Saccharomyces cerevisiae IMG1, Large ribosomal subunit protein bL19m

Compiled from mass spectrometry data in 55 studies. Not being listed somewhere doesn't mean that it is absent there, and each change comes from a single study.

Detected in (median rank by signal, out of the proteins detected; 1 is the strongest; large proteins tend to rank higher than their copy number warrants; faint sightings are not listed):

* cultured cells; no. 1600 of 3600 (45 studies, middle half 1100 to 1800)

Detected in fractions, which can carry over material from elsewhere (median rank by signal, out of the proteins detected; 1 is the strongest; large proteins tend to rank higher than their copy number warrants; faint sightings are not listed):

* cultured cells, mitochondria; no. 290 of 2600 (5 studies, 140 to 360)
* cultured cells, 3,000 g pellet; no. 810 of 3900 (1 study)
* cultured cells, 1,000 g pellet; no. 940 of 3900 (1 study)
* cultured cells, nucleus; no. 860 of 3300 (1 study)

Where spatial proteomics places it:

* mitochondrion; yeast cells

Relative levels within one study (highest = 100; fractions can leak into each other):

* fractions of cultured cells: 3,000 g pellet 100, 1,000 g pellet 75, 6,000 g pellet 23, 24,000 g pellet 16, down to 78,000 g pellet 8

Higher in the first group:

* Saccharomyces cerevisiae cells; ethanol vs glucose as carbon source, wild type: 2.3x (n=4)

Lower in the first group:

* wild-type Saccharomyces cerevisiae cells grown in SCD medium; tunicamycin (4 h) vs untreated, in rpn4 deletion cells: 1.6x (n=4)
* Saccharomyces cerevisiae chemostat cultures at dilution rate 0.2 per hour; nitrogen limitation (C/N 30) vs carbon limitation: 1.6x (n=2)
* Saccharomyces cerevisiae chemostat cultures at dilution rate 0.2 per hour; nitrogen limitation (C/N 50) vs carbon limitation: 2.5x (n=2)
* Saccharomyces cerevisiae chemostat cultures at dilution rate 0.2 per hour; nitrogen limitation (C/N 115) vs carbon limitation: 2.7x (n=2)
* diploid SK1 budding yeast cells; 10 h vs 0 h in sporulation medium: 1.8x (n=3)

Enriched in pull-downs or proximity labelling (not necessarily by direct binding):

* anti-HA pull-downs from Saccharomyces cerevisiae cell lysates; HA-PUB1 WT pull-down vs background control pull-down: 9.7x (n=5)
* anti-HA pull-downs from Saccharomyces cerevisiae cell lysates; HA-PUB1 mutant N pull-down vs background control pull-down: 3x (n=5)
* TAP pull-downs from Saccharomyces cerevisiae BY4741 cells grown in YPD; Prp43-TAP pull-down vs untagged control pull-down: quantified only in Prp43-TAP (n=4)
* anti-FLAG pull-downs from Saccharomyces cerevisiae cells; FLAG-tagged Jlp2 pull-down vs HA-tagged Jlp2 control: 20x (n=4)
* anti-FLAG pull-downs from lysed mitochondria of Saccharomyces cerevisiae; Phb2-FLAG pull-down vs untagged wild-type control, LDS elution: 4.7x (n=3)